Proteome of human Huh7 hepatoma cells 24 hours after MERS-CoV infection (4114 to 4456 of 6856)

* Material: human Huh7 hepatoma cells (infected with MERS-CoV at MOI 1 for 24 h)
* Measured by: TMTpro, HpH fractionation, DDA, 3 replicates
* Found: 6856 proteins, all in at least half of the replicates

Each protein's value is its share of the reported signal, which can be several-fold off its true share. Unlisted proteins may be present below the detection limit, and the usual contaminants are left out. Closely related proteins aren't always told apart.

| gene | protein name | amount (ppm) |
| --- | --- | --- |
| CSRP2 | Cysteine and glycine-rich protein 2 | 28 |
| SIRPA | Tyrosine-protein phosphatase non-receptor type substrate 1 | 28 |
| STX17 | Syntaxin-17 | 28 |
| ARMC10 | Armadillo repeat-containing protein 10 | 28 |
| HMGCR | 3-hydroxy-3-methylglutaryl-coenzyme A reductase | 28 |
| NNMT | Nicotinamide N-methyltransferase | 28 |
| ECT2 | Protein ECT2 | 28 |
| ENTPD7 | Ectonucleoside triphosphate diphosphohydrolase 7 | 28 |
| USP11 | Ubiquitin carboxyl-terminal hydrolase 11 | 28 |
| H2BC20P | Putative histone H2B type 2-C | 28 |
| SEPHS2 | Selenide, water dikinase 2 | 28 |
| ZNF516 | Zinc finger protein 516 | 28 |
| DCTPP1 | dCTP pyrophosphatase 1 | 28 |
| MRPS17 | Small ribosomal subunit protein uS17m | 28 |
| LRRC8E | Volume-regulated anion channel subunit LRRC8E | 28 |
| GSDMD | Gasdermin-D | 28 |
| PRCP | Lysosomal Pro-X carboxypeptidase | 28 |
| PPP1R12C | Protein phosphatase 1 regulatory subunit 12C | 28 |
| CDC123 | Translation initiation factor eIF2 assembly protein | 28 |
| ABHD6 | Monoacylglycerol lipase ABHD6 | 28 |
| TAF15 | TATA-binding protein-associated factor 2N | 28 |
| LPP | Lipoma-preferred partner | 28 |
| PDE3B | cGMP-inhibited 3',5'-cyclic phosphodiesterase 3B | 28 |
| TMEM41A | Transmembrane protein 41A | 28 |
| PUS10 | tRNA pseudouridine synthase Pus10 | 28 |
| STK11IP | Serine/threonine-protein kinase 11-interacting protein | 28 |
| ARHGAP45 | Rho GTPase-activating protein 45 | 28 |
| PRTFDC1 | Phosphoribosyltransferase domain-containing protein 1 | 28 |
| SCAP | Sterol regulatory element-binding protein cleavage-activating protein | 28 |
| DTD1 | D-aminoacyl-tRNA deacylase 1 | 28 |
| AFTPH | Aftiphilin | 28 |
| TRIP6 | Thyroid receptor-interacting protein 6 | 28 |
| CYP2J2 | Cytochrome P450 2J2 | 28 |
| MTO1 | 5-taurinomethyluridine-[tRNA] synthase subunit MTO1, mitochondrial | 28 |
| SHFL | Shiftless antiviral inhibitor of ribosomal frameshifting protein | 28 |
| CC2D1A | Coiled-coil and C2 domain-containing protein 1A | 28 |
| ARL8A | ADP-ribosylation factor-like protein 8A | 28 |
| RHOF | Rho-related GTP-binding protein RhoF | 28 |
| DNASE2 | Deoxyribonuclease-2-alpha | 28 |
| MSH3 | DNA mismatch repair protein Msh3 | 28 |
| ATF7IP | Activating transcription factor 7-interacting protein 1 | 28 |
| ZCRB1 | Zinc finger CCHC-type and RNA-binding motif-containing protein 1 | 28 |
| HAVCR1 | Hepatitis A virus cellular receptor 1 | 28 |
| SLC9A8 | Sodium/hydrogen exchanger 8 | 28 |
| DNAJC25 | DnaJ homolog subfamily C member 25 | 28 |
| BCKDK | Branched-chain alpha-ketoacid dehydrogenase kinase | 27 |
| CDCA5 | Sororin | 27 |
| BHLHA15 | Class A basic helix-loop-helix protein 15 | 27 |
| C8orf82 | UPF0598 protein C8orf82 | 27 |
| OSGEPL1 | tRNA N6-adenosine threonylcarbamoyltransferase, mitochondrial | 27 |
| TADA3 | Transcriptional adapter 3 | 27 |
| RAB9A | Ras-related protein Rab-9A | 27 |
| FIS1 | Mitochondrial fission 1 protein | 27 |
| CBX4 | E3 SUMO-protein ligase CBX4 | 27 |
| TAF7 | Transcription initiation factor TFIID subunit 7 | 27 |
| CCNB1 | G2/mitotic-specific cyclin-B1 | 27 |
| RABGEF1 | Rab5 GDP/GTP exchange factor | 27 |
| NRAS | GTPase NRas | 27 |
| RING1 | E3 ubiquitin-protein ligase RING1 | 27 |
| NUDT16 | U8 snoRNA-decapping enzyme | 27 |
| SETD1A | Histone-lysine N-methyltransferase SETD1A | 27 |
| CC2D1B | Coiled-coil and C2 domain-containing protein 1B | 27 |
| PHLDB1 | Pleckstrin homology-like domain family B member 1 | 27 |
| GID8 | Glucose-induced degradation protein 8 homolog | 27 |
| C11orf54 | Ester hydrolase C11orf54 | 27 |
| MAK16 | Protein MAK16 homolog | 27 |
| VPS39 | Vam6/Vps39-like protein | 27 |
| PPP4R3A | Serine/threonine-protein phosphatase 4 regulatory subunit 3A | 27 |
| MRPS24 | Small ribosomal subunit protein uS3m | 27 |
| SLC27A3 | Long-chain fatty acid transport protein 3 | 27 |
| RBMXL1 | RNA binding motif protein, X-linked-like-1 | 27 |
| YIPF3 | Protein YIPF3 | 27 |
| GLRX | Glutaredoxin-1 | 27 |
| OBSL1 | Obscurin-like protein 1 | 27 |
| SLC6A6 | Sodium- and chloride-dependent taurine transporter | 27 |
| FKBP7 | Peptidyl-prolyl cis-trans isomerase FKBP7 | 27 |
| LZTFL1 | Leucine zipper transcription factor-like protein 1 | 27 |
| HMMR | Hyaluronan mediated motility receptor | 27 |
| ZNF280C | Zinc finger protein 280C | 27 |
| MCRS1 | Microspherule protein 1 | 27 |
| DNTTIP1 | Deoxynucleotidyltransferase terminal-interacting protein 1 | 27 |
| CEP41 | Centrosomal protein of 41 kDa | 27 |
| NEDD4 | E3 ubiquitin-protein ligase NEDD4 | 27 |
| TMEM201 | Transmembrane protein 201 | 27 |
| OARD1 | ADP-ribose glycohydrolase OARD1 | 27 |
| RPS27A | Ubiquitin-ribosomal protein eS31 fusion protein | 27 |
| IMPA2 | Inositol monophosphatase 2 | 27 |
| VPS37A | Vacuolar protein sorting-associated protein 37A | 27 |
| NOP10 | H/ACA ribonucleoprotein complex subunit 3 | 27 |
| NAV2 | Neuron navigator 2 | 27 |
| GFUS | GDP-L-fucose synthase | 27 |
| RFK | Riboflavin kinase | 27 |
| RBM42 | RNA-binding protein 42 | 27 |
| ZNF629 | Zinc finger protein 629 | 27 |
| GCH1 | GTP cyclohydrolase 1 | 27 |
| TLE3 | Transducin-like enhancer protein 3 | 27 |
| NGEF | Ephexin-1 | 27 |
| TRAFD1 | TRAF-type zinc finger domain-containing protein 1 | 27 |
| LANCL1 | Glutathione S-transferase LANCL1 | 27 |
| GEMIN2 | Gem-associated protein 2 | 26 |
| VHL | von Hippel-Lindau disease tumor suppressor | 26 |
| SULT1A1 | Sulfotransferase 1A1 | 26 |
| F8A1 | 40-kDa huntingtin-associated protein | 26 |
| PPIE | Peptidyl-prolyl cis-trans isomerase E | 26 |
| PLEKHA2 | Pleckstrin homology domain-containing family A member 2 | 26 |
| SMNDC1 | Survival of motor neuron-related-splicing factor 30 | 26 |
| TOMM40L | Mitochondrial import receptor subunit TOM40B | 26 |
| SUCO | SUN domain-containing ossification factor | 26 |
| SUV39H2 | Histone-lysine N-methyltransferase SUV39H2 | 26 |
| TRAPPC4 | Trafficking protein particle complex subunit 4 | 26 |
| ALG11 | GDP-Man:Man(3)GlcNAc(2)-PP-Dol alpha-1,2-mannosyltransferase | 26 |
| NRP1 | Neuropilin-1 | 26 |
| RLIG1 | RNA ligase 1 | 26 |
| CACUL1 | CDK2-associated and cullin domain-containing protein 1 | 26 |
| SEPTIN8 | Septin-8 | 26 |
| AAMDC | Mth938 domain-containing protein | 26 |
| ESS2 | Splicing factor ESS-2 homolog | 26 |
| KEAP1 | Kelch-like ECH-associated protein 1 | 26 |
| C1orf52 | UPF0690 protein C1orf52 | 26 |
| NCOR2 | Nuclear receptor corepressor 2 | 26 |
| FUT8 | Alpha-(1,6)-fucosyltransferase | 26 |
| UFSP2 | Ufm1-specific protease 2 | 26 |
| CASP8 | Caspase-8 | 26 |
| STXBP4 | Syntaxin-binding protein 4 | 26 |
| ABCC5 | ATP-binding cassette sub-family C member 5 | 26 |
| GGT7 | Glutathione hydrolase 7 | 26 |
| SLC35F6 | Solute carrier family 35 member F6 | 26 |
| MARK3 | MAP/microtubule affinity-regulating kinase 3 | 26 |
| MIEF1 | Mitochondrial dynamics protein MIEF1 | 26 |
| RBM7 | RNA-binding protein 7 | 26 |
| FAM107B | Protein FAM107B | 26 |
| SYNE2 | Nesprin-2 | 26 |
| SRC | Proto-oncogene tyrosine-protein kinase Src | 26 |
| CDKAL1 | Threonylcarbamoyladenosine tRNA methylthiotransferase | 26 |
| SLC37A4 | Glucose-6-phosphate exchanger SLC37A4 | 26 |
| BRD7 | Bromodomain-containing protein 7 | 26 |
| ZNF724 | Zinc finger protein 724 | 26 |
| TRUB2 | Pseudouridylate synthase TRUB2, mitochondrial | 26 |
| TIMM9 | Mitochondrial import inner membrane translocase subunit Tim9 | 26 |
| FLCN | Folliculin | 26 |
| PAXX | Protein PAXX | 26 |
| DAP | Death-associated protein 1 | 26 |
| NUDT4 | Diphosphoinositol polyphosphate phosphohydrolase 2 | 26 |
| TSPYL1 | Testis-specific Y-encoded-like protein 1 | 26 |
| SNX33 | Sorting nexin-33 | 26 |
| DIPK2A | Divergent protein kinase domain 2A | 26 |
| MTRR | Methionine synthase reductase | 26 |
| NIT1 | Deaminated glutathione amidase | 26 |
| GPR89A | Golgi pH regulator A | 26 |
| ERCC4 | DNA repair endonuclease XPF | 26 |
| GALT | Galactose-1-phosphate uridylyltransferase | 25 |
| NOVA1 | RNA-binding protein Nova-1 | 25 |
| ZBTB11 | Zinc finger and BTB domain-containing protein 11 | 25 |
| ASPSCR1 | Tether containing UBX domain for GLUT4 | 25 |
| SNX30 | Sorting nexin-30 | 25 |
| DCAKD | Dephospho-CoA kinase domain-containing protein | 25 |
| GSK3B | Glycogen synthase kinase-3 beta | 25 |
| SPAG7 | Sperm-associated antigen 7 | 25 |
| FUCA1 | Tissue alpha-L-fucosidase | 25 |
| PIGA | Phosphatidylinositol N-acetylglucosaminyltransferase subunit A | 25 |
| DDHD2 | Triacylglycerol hydrolase DDHD2 | 25 |
| RASAL2 | Ras GTPase-activating protein nGAP | 25 |
| AAGAB | Alpha- and gamma-adaptin-binding protein p34 | 25 |
| LHPP | Phospholysine phosphohistidine inorganic pyrophosphate phosphatase | 25 |
| INO80 | Chromatin-remodeling ATPase INO80 | 25 |
| VEZT | Vezatin | 25 |
| CCNYL1 | Cyclin-Y-like protein 1 | 25 |
| TRIM26 | Tripartite motif-containing protein 26 | 25 |
| HUS1 | Checkpoint protein HUS1 | 25 |
| MARCHF5 | E3 ubiquitin-protein ligase MARCHF5 | 25 |
| STEAP1 | STEAP1 protein | 25 |
| AFG2B | ATPase family gene 2 protein homolog B | 25 |
| MED18 | Mediator of RNA polymerase II transcription subunit 18 | 25 |
| LRCH1 | Leucine-rich repeat and calponin homology domain-containing protein 1 | 25 |
| UBE2G1 | Ubiquitin-conjugating enzyme E2 G1 | 25 |
| SLC25A4 | ADP/ATP translocase 1 | 25 |
| PTRHD1 | Putative peptidyl-tRNA hydrolase PTRHD1 | 25 |
| NFIL3 | Nuclear factor interleukin-3-regulated protein | 25 |
| MAPKAP1 | Target of rapamycin complex 2 subunit MAPKAP1 | 25 |
| RIOK1 | Serine/threonine-protein kinase RIO1 | 25 |
| ZNF217 | Zinc finger protein 217 | 25 |
| PTPN9 | Tyrosine-protein phosphatase non-receptor type 9 | 25 |
| SNX17 | Sorting nexin-17 | 25 |
| ZNF800 | Zinc finger protein 800 | 25 |
| MT-ND5 | NADH-ubiquinone oxidoreductase chain 5 | 25 |
| ARHGAP21 | Rho GTPase-activating protein 21 | 25 |
| PROM1 | Prominin-1 | 25 |
| TIMM13 | Mitochondrial import inner membrane translocase subunit Tim13 | 25 |
| HAUS3 | HAUS augmin-like complex subunit 3 | 25 |
| TRMT5 | tRNA (guanine(37)-N(1))-methyltransferase | 25 |
| S100A9 | Protein S100-A9 | 25 |
| CD151 | CD151 antigen | 25 |
| VPS13C | Intermembrane lipid transfer protein VPS13C | 25 |
| CNBP | CCHC-type zinc finger nucleic acid binding protein | 25 |
| RNF123 | E3 ubiquitin-protein ligase RNF123 | 25 |
| ATPAF2 | ATP synthase mitochondrial F1 complex assembly factor 2 | 25 |
| IRF3 | Interferon regulatory factor 3 | 25 |
| HAUS4 | HAUS augmin-like complex subunit 4 | 25 |
| ABI1 | Abl interactor 1 | 25 |
| RCOR3 | REST corepressor 3 | 25 |
| POLR3E | DNA-directed RNA polymerase III subunit RPC5 | 25 |
| TMEM177 | Transmembrane protein 177 | 25 |
| YBX3 | Y-box-binding protein 3 | 25 |
| TBC1D24 | TBC1 domain family member 24 | 25 |
| STARD10 | START domain-containing protein 10 | 25 |
| RGN | Regucalcin | 25 |
| KIF5A | Kinesin heavy chain isoform 5A | 25 |
| SYNPO | Synaptopodin | 24 |
| BLTP2 | Bridge-like lipid transfer protein family member 2 | 24 |
| PRKCI | Protein kinase C iota type | 24 |
| DIS3L2 | DIS3-like exonuclease 2 | 24 |
| MED4 | Mediator of RNA polymerase II transcription subunit 4 | 24 |
| GLTP | Glycolipid transfer protein | 24 |
| NMNAT1 | Nicotinamide/nicotinic acid mononucleotide adenylyltransferase 1 | 24 |
| STIM2 | Stromal interaction molecule 2 | 24 |
| MIER1 | Mesoderm induction early response protein 1 | 24 |
| ZNG1A | Zinc-regulated GTPase metalloprotein activator 1A | 24 |
| STAMBP | STAM-binding protein | 24 |
| ZFPM1 | Zinc finger protein ZFPM1 | 24 |
| CTSL | Procathepsin L | 24 |
| MNAT1 | CDK-activating kinase assembly factor MAT1 | 24 |
| CRACD | Capping protein-inhibiting regulator of actin dynamics | 24 |
| HNF4A | Hepatocyte nuclear factor 4-alpha | 24 |
| DENND4C | DENN domain-containing protein 4C | 24 |
| ETHE1 | Persulfide dioxygenase ETHE1, mitochondrial | 24 |
| CLDND1 | Claudin domain-containing protein 1 | 24 |
| LSM7 | U6 snRNA-associated Sm-like protein LSm7 | 24 |
| COL5A2 | Collagen alpha-2(V) chain | 24 |
| VPS4B | Vacuolar protein sorting-associated protein 4B | 24 |
| STX6 | Syntaxin-6 | 24 |
| GPALPP1 | GPALPP motifs-containing protein 1 | 24 |
| TNIK | TRAF2 and NCK-interacting protein kinase | 24 |
| BRMS1 | Breast cancer metastasis-suppressor 1 | 24 |
| RBMS1 | RNA-binding motif, single-stranded-interacting protein 1 | 24 |
| MRPL53 | Large ribosomal subunit protein mL53 | 24 |
| MPI | Mannose-6-phosphate isomerase | 24 |
| CNOT8 | CCR4-NOT transcription complex subunit 8 | 24 |
| CRELD1 | Protein disulfide isomerase CRELD1 | 24 |
| RUFY2 | RUN and FYVE domain-containing protein 2 | 24 |
| KDM4A | Lysine-specific demethylase 4A | 24 |
| MEP1A | Meprin A subunit alpha | 24 |
| TARBP1 | tRNA (guanosine(18)-2'-O)-methyltransferase TARBP1 | 24 |
| KIF20A | Kinesin-like protein KIF20A | 24 |
| BLOC1S3 | Biogenesis of lysosome-related organelles complex 1 subunit 3 | 24 |
| BECN1 | Beclin-1 | 24 |
| CHTF18 | Chromosome transmission fidelity protein 18 homolog | 24 |
| ZFC3H1 | Zinc finger C3H1 domain-containing protein | 24 |
| RRAGC | Ras-related GTP-binding protein C | 24 |
| CTU2 | Cytoplasmic tRNA 2-thiolation protein 2 | 24 |
| HAUS8 | HAUS augmin-like complex subunit 8 | 24 |
| SPNS1 | Protein spinster homolog 1 | 24 |
| HYPK | Huntingtin-interacting protein K | 24 |
| UBL7 | Ubiquitin-like protein 7 | 24 |
| GRAMD1A | Protein Aster-A | 24 |
| TMEM167B | Protein kish-B | 24 |
| CD47 | Leukocyte surface antigen CD47 | 24 |
| TXNDC9 | Thioredoxin domain-containing protein 9 | 24 |
| TMEM168 | Transmembrane protein 168 | 24 |
| N4BP2 | NEDD4-binding protein 2 | 24 |
| VPS26B | Vacuolar protein sorting-associated protein 26B | 24 |
| MRPL32 | Large ribosomal subunit protein bL32m | 24 |
| DPY30 | Protein dpy-30 homolog | 24 |
| ERGIC2 | Endoplasmic reticulum-Golgi intermediate compartment protein 2 | 24 |
| ZNF318 | Zinc finger protein 318 | 24 |
| ASAP2 | Arf-GAP with SH3 domain, ANK repeat and PH domain-containing protein 2 | 24 |
| FRYL | Protein furry homolog-like | 24 |
| SRP19 | Signal recognition particle 19 kDa protein | 24 |
| ARHGAP12 | Rho GTPase-activating protein 12 | 24 |
| MED12 | Mediator of RNA polymerase II transcription subunit 12 | 24 |
| SSH3 | Protein phosphatase Slingshot homolog 3 | 24 |
| UBA3 | NEDD8-activating enzyme E1 catalytic subunit | 24 |
| MRGBP | MRG/MORF4L-binding protein | 24 |
| BLM | RecQ-like DNA helicase BLM | 24 |
| EXOSC5 | Exosome complex component RRP46 | 24 |
| RPS19BP1 | Active regulator of SIRT1 | 24 |
| DLGAP5 | Disks large-associated protein 5 | 24 |
| GAS2L3 | GAS2-like protein 3 | 23 |
| ADH6 | Alcohol dehydrogenase 6 | 23 |
| DR1 | Protein Dr1 | 23 |
| ADCY9 | Adenylate cyclase type 9 | 23 |
| LYRM2 | LYR motif-containing protein 2 | 23 |
| PIGU | GPI-anchor transamidase component PIGU | 23 |
| MMP15 | Matrix metalloproteinase-15 | 23 |
| FYCO1 | FYVE and coiled-coil domain-containing protein 1 | 23 |
| MYO1A | Unconventional myosin-Ia | 23 |
| MTMR1 | Phosphatidylinositol-3-phosphate phosphatase MTMR1 | 23 |
| SNX14 | Sorting nexin-14 | 23 |
| PNKD | Probable thioesterase PNKD | 23 |
| GPAM | Glycerol-3-phosphate acyltransferase 1, mitochondrial | 23 |
| TUBGCP4 | Gamma-tubulin complex component 4 | 23 |
| PUDP | Pseudouridine-5'-phosphatase | 23 |
| WDR13 | WD repeat-containing protein 13 | 23 |
| ELP4 | Elongator complex protein 4 | 23 |
| GCAT | 2-amino-3-ketobutyrate coenzyme A ligase, mitochondrial | 23 |
| CACTIN | Splicing factor Cactin | 23 |
| TTC9C | Tetratricopeptide repeat protein 9C | 23 |
| CIRBP | Cold-inducible RNA-binding protein | 23 |
| GM2A | Ganglioside GM2 activator | 23 |
| TXNDC11 | Thioredoxin domain-containing protein 11 | 23 |
| GNB2 | Guanine nucleotide-binding protein G(I)/G(S)/G(T) subunit beta-2 | 23 |
| UNC119B | Protein unc-119 homolog B | 23 |
| BRAP | BRCA1-associated protein | 23 |
| ZNF148 | Zinc finger protein 148 | 23 |
| RASSF7 | Ras association domain-containing protein 7 | 23 |
| QTRT1 | Queuine tRNA-ribosyltransferase catalytic subunit 1 | 23 |
| C1GALT1C1 | C1GALT1-specific chaperone 1 | 23 |
| TRIOBP | TRIO and F-actin-binding protein | 23 |
| STK32C | Serine/threonine-protein kinase 32C | 23 |
| STRN4 | Striatin-4 | 23 |
| SORCS2 | VPS10 domain-containing receptor SorCS2 | 23 |
| MTARC2 | Mitochondrial amidoxime reducing component 2 | 23 |
| DPY19L3 | Protein C-mannosyl-transferase DPY19L3 | 23 |
| TERF1 | Telomeric repeat-binding factor 1 | 23 |
| DNAJC17 | DnaJ homolog subfamily C member 17 | 23 |
| LOX | Protein-lysine 6-oxidase | 23 |
| BRPF3 | Bromodomain and PHD finger-containing protein 3 | 23 |
| CXXC1 | CXXC-type zinc finger protein 1 | 23 |
| UBE2D1 | Ubiquitin-conjugating enzyme E2 D1 | 23 |
| MIF | Macrophage migration inhibitory factor | 23 |
| NOMO3 | BOS complex subunit NOMO3 | 23 |
| PAXIP1 | PAX-interacting protein 1 | 23 |
| ESPN | Espin | 23 |
| PIGO | GPI ethanolamine phosphate transferase 3, catalytic subunit | 23 |
| TUBA8 | Tubulin alpha-8 chain | 23 |
| PITPNA | Phosphatidylinositol transfer protein alpha isoform | 23 |
| PPT2 | Lysosomal thioesterase PPT2 | 23 |
| MRPL18 | Large ribosomal subunit protein uL18m | 23 |
| SLC30A5 | Proton-coupled zinc antiporter SLC30A5 | 23 |
| ATAD2B | ATPase family AAA domain-containing protein 2B | 23 |
| ITPR1 | Inositol 1,4,5-trisphosphate-gated calcium channel ITPR1 | 23 |
| NR2C2AP | Nuclear receptor 2C2-associated protein | 23 |
| MBD1 | Methyl-CpG-binding domain protein 1 | 23 |
| MAGI3 | Membrane-associated guanylate kinase, WW and PDZ domain-containing protein 3 | 23 |
| HERC4 | Probable E3 ubiquitin-protein ligase HERC4 | 23 |
| RNASEH2A | Ribonuclease H2 subunit A | 23 |
| BLTP3A | Bridge-like lipid transfer protein family member 3A | 23 |
| ANKRD46 | Ankyrin repeat domain-containing protein 46 | 23 |
| FAM83G | Protein FAM83G | 23 |
| C15orf40 | UPF0235 protein C15orf40 | 23 |
| CCNT1 | Cyclin-T1 | 23 |
| PAAF1 | Proteasomal ATPase-associated factor 1 | 23 |
| POP7 | Ribonuclease P protein subunit p20 | 23 |
| UBE2V2 | Ubiquitin-conjugating enzyme E2 variant 2 | 22 |